**Uncharacterized protein (Tc00.1047053510187.140), Trypanosoma cruzi**

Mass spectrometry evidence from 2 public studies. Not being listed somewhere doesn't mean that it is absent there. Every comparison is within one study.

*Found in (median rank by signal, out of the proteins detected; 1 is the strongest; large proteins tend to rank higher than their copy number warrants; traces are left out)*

• epimastigotes; no. 1800 of 7500 (1 study)
• amastigotes; no. 1500 of 4700 (1 study)
• cultured cells; no. 1000 of 1900 (1 study)
• trypomastigotes; no. 1800 of 3400 (1 study)